# MECP2 (Methyl-CpG-binding protein 2), Homo sapiens (entries 1 to 284 of 852)

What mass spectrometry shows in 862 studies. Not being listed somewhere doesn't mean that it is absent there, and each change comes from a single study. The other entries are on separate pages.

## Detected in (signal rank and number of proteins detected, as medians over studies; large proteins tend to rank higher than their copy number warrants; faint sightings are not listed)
  iPSC-derived retinal pigment epithelium [#160 of 7600 (1 study)]
  spleen [#110 of 3200 (1 study)]
  CD3+ T cells [#110 of 3100 (1 study)]
  CD4+CCR6+ T cells [#150 of 5000 (1 study)]
  conventional CD4+ T cells [#120 of 3000 (1 study)]
  naive T cells [#200 of 5400 (1 study)]
  regulatory T cells [#150 of 3100 (1 study)]
  CD8+ T cells [#160 of 2400 (2 studies, 140 to 180)]
  cartilage chondrocytes [#200 of 3100 (1 study)]
  tumor [#310 of 6200 (1 study)]
  naive B cells [#250 of 3300 (2 studies, 220 to 280)]
  memory T cells [#330 of 5500 (1 study)]
  retina [#300 of 4100 (2 studies, 260 to 340)]
  B cells [#250 of 2900 (3 studies, 44 to 1300)]
  pancreatic neuroendocrine neoplasm [#400 of 7000 (1 study)]
  breast [#360 of 5900 (3 studies, 330 to 1600)]
  peripheral blood mononuclear cells [#400 of 5900 (5 studies, 210 to 1300)]
  induced regulatory T cells [#360 of 3500 (1 study)]
  synovial membrane [#520 of 7000 (1 study)]
  craniopharyngioma [#380 of 3600 (1 study)]
  neurons [#500 of 5800 (1 study)]
  skin tumor [#540 of 6500 (1 study)]
  mammary xenograft tumor (Homo sapiens with Mus musculus) [#640 of 8100 (1 study)]
  inner annulus fibrosus [#220 of 970 (1 study)]
  prefrontal cortex [#690 of 8500 (1 study)]
  iPSC-derived neuronal cells [#680 of 7600 (1 study)]
  MCF7-TR cells [#280 of 1300 (1 study)]
  ovary [#480 of 3600 (2 studies, 370 to 590)]
  outer foreskin [#200 of 600 (1 study)]
  cerebellum [#520 of 3700 (5 studies, 210 to 1900)]
  articular chondrocytes [#740 of 7200 (1 study)]
  inner foreskin [#210 of 580 (1 study)]
  CD34+ hematopoietic stem/progenitor cells [#750 of 7000 (1 study)]
  retinal pigment epithelium [#770 of 7100 (1 study)]
  cortical organoids [#650 of 4900 (4 studies, 460 to 1000)]
  nasal mucosa [#590 of 4000 (1 study)]
  dentate gyrus [#660 of 4900 (1 study)]
  NCI-H929 cells [#900 of 8500 (1 study)]
  T cells [#630 of 4000 (5 studies, 190 to 2200)]
  double-positive cells [#770 of 5800 (1 study)]
  mitral valve [#560 of 3000 (1 study)]
  iPSC-derived dopaminergic neurons [#980 of 8800 (1 study)]
  iPSC-derived neural cells [#960 of 8300 (1 study)]
  iris [#560 of 2800 (1 study)]
  kidney tubulointerstitium [#880 of 6800 (1 study)]
  testis [#690 of 3900 (2 studies, 270 to 1100)]
  glomeruli [#690 of 3800 (2 studies, 440 to 940)]
  cerebral cortex [#840 of 5500 (5 studies, 660 to 1600)]
  muscle-tendon tissue [#640 of 3000 (1 study)]
  paraganglioma [#680 of 3500 (1 study)]
  olfactory mucosa [#680 of 3300 (1 study)]
  medulloblastoma tumor [#1100 of 8300 (1 study)]
  meninges [#590 of 2400 (1 study)]
  prostate cancer organoids [#1000 of 7100 (1 study)]
  ARPE-19 cells [#1100 of 8300 (1 study)]
  tonsil [#730 of 3600 (2 studies, 680 to 790)]
  pancreatic islets [#840 of 4700 (3 studies, 220 to 1600)]
  CD4+ T cells [#890 of 5200 (4 studies, 71 to 3100)]
  uterosacral ligament [#370 of 870 (1 study)]
  glomerulus [#540 of 1800 (4 studies, 350 to 1700)]
  MCF7 and T47D cells [#1100 of 7400 (1 study)]
  coronary artery [#390 of 880 (1 study)]
  left atrial appendage [#640 of 2200 (1 study)]
  thyroid gland [#860 of 4000 (3 studies, 660 to 910)]
  bone marrow plasma cells [#960 of 4900 (2 studies, 950 to 980)]
  cerebral organoids [#1100 of 6800 (5 studies, 350 to 3100)]
  urinary bladder [#770 of 3100 (2 studies, 560 to 980)]
  metastatic pancreatic ductal adenocarcinoma tumor [#1200 of 7000 (1 study)]
  exocrine pancreas [#1100 of 5800 (2 studies, 900 to 1400)]
  cerebellar cortex [#580 of 1500 (1 study)]
  dorsolateral prefrontal cortex [#810 of 2800 (1 study)]
  valve interstitial cells [#1300 of 7600 (1 study)]
  pheochromocytoma cells [#940 of 3600 (1 study)]
  melanoma [#1200 of 6100 (2 studies, 630 to 1800)]
  nasal epithelium ALI culture [#1000 of 4300 (1 study)]
  middle temporal gyrus [#890 of 3200 (1 study)]
  lung [#1000 of 4000 (8 studies, middle half 880 to 1900)]
  SNU-C5 cells (Homo sapiens with Escherichia coli) [#1500 of 9100 (1 study)]
  adipose tissue mast cells [#870 of 3000 (1 study)]
  nasal epithelium ALI culture (Homo sapiens with Severe acute respiratory syndrome coronavirus 2) [#1100 of 4300 (1 study)]
  lymph node [#720 of 2000 (1 study)]
  skin mast cells [#870 of 2900 (1 study)]
  thoracic aorta [#1300 of 6800 (1 study)]
  sensorimotor cortex [#930 of 3200 (1 study)]
  duodenum [#560 of 1200 (1 study)]
  SNU-C5 cells [#1500 of 8000 (1 study)]
  cortical plate [#840 of 2600 (1 study)]
  pancreatic tumor [#1500 of 8200 (2 studies, 1100 to 1900)]
  ovarian carcinoma [#1100 of 4400 (1 study)]
  melanoma tumor [#880 of 2700 (1 study)]
  chronic lymphocytic leukemia cells [#1100 of 4000 (2 studies, 300 to 1800)]
  pleura [#1300 of 5500 (1 study)]
  carotid atherosclerotic plaque [#950 of 3000 (2 studies, 860 to 1000)]
  iPSC-derived cardioids [#1200 of 4600 (1 study)]
  SK-MEL-28 cells [#1800 of 11000 (1 study)]
  dental pulp [#520 of 870 (1 study)]
  H441 cells [#1500 of 7600 (3 studies, 760 to 3500)]
  Flp-In T-REx 293 cells [#1600 of 8300 (1 study)]
  THP-1 macrophages (Homo sapiens with Vaccinia virus) [#1500 of 7200 (1 study)]
  anterior lens capsule [#1300 of 5500 (1 study)]
  premotor cortex [#1100 of 3700 (1 study)]
  medulloblastoma [#1600 of 7700 (2 studies, 1000 to 2100)]
  umbilical cord blood [#850 of 2200 (1 study)]
  kidney cortex [#1200 of 4600 (2 studies, 1100 to 1400)]
  differentiated neurons [#1000 of 3200 (1 study)]
  lung adenocarcinoma cells [#1600 of 7100 (2 studies, 1200 to 1900)]
  peripheral blood leukemia cells [#1400 of 5600 (3 studies, 940 to 1700)]
  NB1 cells [#1700 of 8300 (2 studies, 1300 to 2100)]
  K029A cells [#1500 of 6600 (1 study)]
  colon [#1200 of 4300 (9 studies, middle half 1000 to 1700)]
  AML cells [#1400 of 5400 (2 studies, 830 to 2000)]
  frontal cortex [#1400 of 5300 (2 studies, 1300 to 1400)]
  AML blasts [#1400 of 5800 (2 studies, 1200 to 1600)]
  ovarian tumor [#1600 of 7300 (3 studies, 1300 to 2200)]
  brain [#1300 of 4700 (5 studies, 870 to 1600)]
  iPSC-derived neurons [#1600 of 6900 (5 studies, 670 to 2800)]
  liver metastasis [#1600 of 7000 (1 study)]
  telencephalic organoids [#1500 of 5900 (1 study)]
  peripheral blood AML blasts [#1400 of 5500 (1 study)]
  pluripotent stem cell-derived neurons [#1200 of 4100 (1 study)]
  iPSC-derived cortical neurons [#1400 of 5500 (2 studies, 1100 to 1700)]
  BT-20 cells [#1800 of 8100 (1 study)]
  exocrine pancreas parenchyma [#970 of 2500 (1 study)]
  MEL202 R625G-DEG cells [#1700 of 7900 (1 study)]
  hippocampal graft (Homo sapiens with Mus musculus) [#1700 of 7600 (1 study)]
  LGG275 astrocytoma cells [#1500 of 5300 (1 study)]
  right atrium [#1400 of 5200 (2 studies, 1400 to 1500)]
  pancreas [#1200 of 3600 (6 studies, 240 to 1900)]
  SW1990 cells [#1700 of 7000 (1 study)]
  olfactory bulb [#1200 of 3300 (1 study)]
  TT cells [#1800 of 8100 (1 study)]
  astrocytes (Homo sapiens with Human immunodeficiency virus 1 with Severe acute respiratory syndrome coronavirus 2) [#1500 of 5600 (1 study)]
  iPSC-derived cardiomyocytes [#1600 of 6000 (3 studies, 1400 to 2000)]
  mobilized peripheral blood CD34+ cells [#1900 of 8300 (1 study)]
  pancreatic stroma [#920 of 2000 (1 study)]
  left atrium [#1500 of 5300 (1 study)]
  midbrain organoids [#1400 of 4400 (2 studies, 1200 to 1500)]
  aortic valve [#1300 of 3800 (1 study)]
  CD8+ T cell clones [#1100 of 2800 (1 study)]
  high-grade glioma [#1200 of 3500 (2 studies, 1200 to 1300)]
  activated CD4+ T cells [#1200 of 3400 (1 study)]
  HCCLM3 cells [#1600 of 5800 (1 study)]
  NCI-H1568 cells [#1800 of 7200 (1 study)]
  honeycomb cyst airway [#1300 of 3500 (1 study)]
  BT-549 cells [#1800 of 7000 (3 studies, 1800 to 2200)]
  carotid artery [#1000 of 2200 (1 study)]
  astrocytes (Homo sapiens with Severe acute respiratory syndrome coronavirus 2) [#1600 of 5600 (1 study)]
  skin-derived mast cells [#1400 of 4100 (1 study)]
  thymus [#1200 of 3100 (1 study)]
  RC-K8 cells [#2000 of 7800 (1 study)]
  fibroblasts (Homo sapiens with Murine respirovirus) [#1900 of 7300 (1 study)]
  PEO1 cells [#1800 of 6300 (1 study)]
  intermediate monocytes [#1400 of 4100 (1 study)]
  left ventricle [#1600 of 5000 (5 studies, 1500 to 3100)]
  adrenal gland [#1800 of 6300 (3 studies, 1100 to 2200)]
  mesenchymal stem cells [#1900 of 6900 (2 studies, 940 to 2800)]
  thyroid [#980 of 1900 (1 study)]
  anus [#1100 of 2600 (1 study)]
  kidney [#1300 of 3200 (7 studies, 560 to 1800)]
  glioblastoma primary cells [#1300 of 3200 (1 study)]
  lentoid bodies [#2100 of 8700 (1 study)]
  D283 Med cells [#2200 of 9600 (1 study)]
  SK-MEL-239 cells [#1600 of 4700 (1 study)]
  colorectal tumor [#2300 of 10000 (1 study)]
  myocardium [#1800 of 6000 (1 study)]
  prostate [#1200 of 2500 (3 studies, 890 to 1600)]
  MDA-MB-468 cells [#1800 of 6200 (4 studies, 1100 to 2400)]
  proximal tubular epithelial cells [#1900 of 6400 (1 study)]
  blood neutrophils [#1500 of 4000 (5 studies, 1300 to 1800)]
  A549 cells (Homo sapiens with Influenza A virus) [#2200 of 8800 (2 studies, 1500 to 2900)]
  AC16 cells (Homo sapiens with Severe acute respiratory syndrome coronavirus 2) [#1500 of 4400 (1 study)]
  fibroblastic foci [#1200 of 2700 (1 study)]
  subcutaneous adipose tissue [#1500 of 3900 (3 studies, 960 to 1800)]
  glioblastoma tumor [#1300 of 3100 (1 study)]
  adrenal medulla [#1200 of 2400 (1 study)]
  HT-29 cells [#2100 of 8000 (4 studies, 860 to 3400)]
  kidney organoids [#1500 of 3800 (2 studies, 620 to 2300)]
  pericytes (Homo sapiens with Severe acute respiratory syndrome coronavirus 2) [#1900 of 6500 (1 study)]
  CD34+ bone marrow cells [#1500 of 4100 (1 study)]
  OMM2.3 cells [#1400 of 3300 (1 study)]
  outer annulus fibrosus [#940 of 1500 (1 study)]
  SNU-387 cells [#1900 of 6300 (2 studies, 780 to 3100)]
  heart left ventricle [#1800 of 5500 (3 studies, 1600 to 2400)]
  choroid plexus organoids [#1900 of 6300 (1 study)]
  breast tumor [#1500 of 3900 (6 studies, 1000 to 1600)]
  trigeminal ganglion [#1200 of 2300 (1 study)]
  ileum [#1500 of 3500 (1 study)]
  stem cell-derived islets [#1700 of 4700 (1 study)]
  iPSC-derived endothelial cells [#2000 of 6700 (1 study)]
  astrocytes [#1800 of 5600 (1 study)]
  Capan-2 cells [#1700 of 4900 (1 study)]
  perirhinal cortex [#1800 of 4900 (1 study)]
  pericytes (Homo sapiens with Human immunodeficiency virus 1 with Severe acute respiratory syndrome coronavirus 2) [#2000 of 6500 (1 study)]
  Hs 578T cells [#1900 of 5800 (1 study)]
  SF188 cells [#1300 of 2800 (1 study)]
  visceral adipose tissue [#1200 of 2400 (2 studies, 1100 to 1400)]
  KBM-7 cells [#2200 of 7500 (1 study)]
  leukemic stem/progenitor cells [#2300 of 7800 (1 study)]
  neural progenitor cells [#2200 of 7300 (3 studies, 900 to 2600)]
  heart [#1500 of 3500 (4 studies, 1000 to 2300)]
  OV231 cells [#2200 of 7200 (1 study)]
  entorhinal cortex [#1800 of 4800 (1 study)]
  esophagus [#2000 of 5800 (3 studies, 1900 to 2300)]
  DKFZ-BT66 cells [#2000 of 5700 (1 study)]
  skeletal muscle [#1500 of 3100 (8 studies, middle half 1300 to 1800)]
  OCI-Ly1 cells [#2300 of 7900 (1 study)]
  NALM-6 cells [#2400 of 8100 (1 study)]
  cancer-associated fibroblasts [#2200 of 6700 (2 studies, 1900 to 2400)]
  fibroblasts (Homo sapiens with Human betaherpesvirus 5) [#2200 of 6900 (1 study)]
  patient-derived glioblastoma cells [#1700 of 4100 (1 study)]
  intestine [#1200 of 2200 (1 study)]
  white matter [#1600 of 3600 (3 studies, 400 to 1800)]
  synovial fibroblasts [#1700 of 4100 (2 studies, 1500 to 2000)]
  LM2 cells [#2300 of 7400 (1 study)]
  kidney tubules [#1900 of 5000 (1 study)]
  MNT-1 cells [#2100 of 5800 (2 studies, 1700 to 2400)]
  SeAx cells [#1600 of 3500 (1 study)]
  endometrium [#1700 of 4000 (1 study)]
  MD55A3 cells [#2400 of 7700 (1 study)]
  brainstem [#1700 of 4000 (1 study)]
  meningioma [#1300 of 2100 (1 study)]
  KYSE-270 cells [#2500 of 8300 (1 study)]
  air-liquid interface bronchial epithelial cultures (Homo sapiens with Rhinovirus C) [#1200 of 1900 (1 study)]
  lung tumor [#1900 of 4700 (5 studies, 1000 to 3000)]
  fibroblasts [#2400 of 7300 (3 studies, 1900 to 3100)]
  hepatic stellate cells [#2200 of 6400 (1 study)]
  granulosa cells [#2000 of 5200 (2 studies, 1500 to 2400)]
  HFF-1 cells [#2300 of 7200 (2 studies, 2100 to 2600)]
  pericytes [#2200 of 6500 (1 study)]
  THP-1 macrophages [#2000 of 5200 (8 studies, middle half 1500 to 2700)]
  fibroblasts (Homo sapiens with human cytomegalovirus) [#2300 of 6600 (1 study)]
  ERα-CALUX cells [#1900 of 4700 (1 study)]
  occipital cortex [#1700 of 3800 (1 study)]
  451Lu cells [#1800 of 4000 (1 study)]
  CA1 region of hippocampus [#2000 of 5300 (1 study)]
  Calu-3 cells (Homo sapiens with Severe acute respiratory syndrome coronavirus 2) [#2400 of 7400 (3 studies, 1600 to 3200)]
  temporal cortex [#2000 of 5300 (1 study)]
  coronary artery smooth muscle cells [#1800 of 4000 (1 study)]
  SCC61 cells [#1600 of 3300 (1 study)]
  SQ20B cells [#1600 of 3200 (1 study)]
  glioblastoma stem cells [#1400 of 2500 (1 study)]
  pancreatic cancer cells [#2200 of 6300 (3 studies, 1400 to 3700)]
  pancreatic tumor epithelium [#1600 of 3200 (1 study)]
  femoral artery [#1700 of 3600 (1 study)]
  iPSC-derived microglia [#2300 of 6700 (2 studies, 1500 to 3200)]
  HFFF-TERT fibroblasts (Homo sapiens with Human betaherpesvirus 5) [#2400 of 7000 (2 studies, 2100 to 2700)]
  colon submucosa/wall [#1600 of 3000 (1 study)]
  JSQ-3 cells [#1600 of 3300 (1 study)]
  T-ALL cells [#2500 of 7500 (1 study)]
  glioblastoma cells [#2300 of 6400 (3 studies, 1300 to 2900)]
  HK-2 cells (Homo sapiens with Severe acute respiratory syndrome coronavirus 2) [#1900 of 4300 (1 study)]
  PC-3 cells [#2500 of 7500 (5 studies, 1700 to 4000)]
  bile duct [#1500 of 2800 (2 studies, 450 to 2600)]
  RKO cells [#2200 of 5600 (8 studies, middle half 1800 to 2700)]
  epidermis [#1500 of 2600 (1 study)]
  oral squamous cell carcinoma [#2000 of 4600 (1 study)]
  OVCAR-3 cells [#2700 of 8700 (2 studies, 2400 to 3000)]
  luminal progenitor cells [#2200 of 5800 (1 study)]
  iPSC-derived astrocytes [#2400 of 6900 (3 studies, 1100 to 3800)]
  ventricular zone [#1500 of 2600 (1 study)]
  left ventricle myocardium [#1600 of 2800 (1 study)]
  kidney tubular epithelial cells [#2800 of 9200 (1 study)]
  seminal vesicle [#1300 of 1800 (1 study)]
  Ewing sarcoma xenograft tumors (Homo sapiens with Mus musculus) [#2200 of 5600 (1 study)]
  induced neurons [#2600 of 7600 (3 studies, 1300 to 2900)]
  SK-N-SH cells (Homo sapiens with Severe acute respiratory syndrome coronavirus 2) [#2000 of 4600 (1 study)]
  AMO-1 cells [#2200 of 5300 (1 study)]
  PNT1A cells [#2200 of 5300 (1 study)]
  skin [#1800 of 3700 (7 studies, 850 to 1900)]
  sonicate fluid [#1600 of 2700 (1 study)]
  BE(2)-C cells [#2600 of 7400 (1 study)]
  RCC4 cells [#2400 of 6300 (1 study)]
  MRC-5 cells (Homo sapiens with Simian adenovirus Y25 with Severe acute respiratory syndrome coronavirus 2) [#2300 of 5900 (1 study)]
  TIG-3 cells [#2500 of 6700 (1 study)]
  NCI-H660 cells [#2900 of 9500 (1 study)]
  MRC-5 cells [#2300 of 5900 (1 study)]
  cultured cancer cells [#2800 of 8300 (1 study)]
  hippocampus [#2000 of 4200 (3 studies, 1100 to 2000)]
  jejunal mucosa [#2400 of 6400 (1 study)]
  low-grade serous ovarian carcinoma cell lines [#2200 of 5500 (1 study)]
  brain organoids (Homo sapiens with Oropouche virus) [#2200 of 5200 (1 study)]
  Merkel cell carcinoma xenograft tumor (Homo sapiens with Mus musculus) [#3200 of 11000 (1 study)]
  SNU-423 cells [#2500 of 6600 (1 study)]
  MIA PaCa-2 cells [#2400 of 6100 (8 studies, middle half 2100 to 2700)]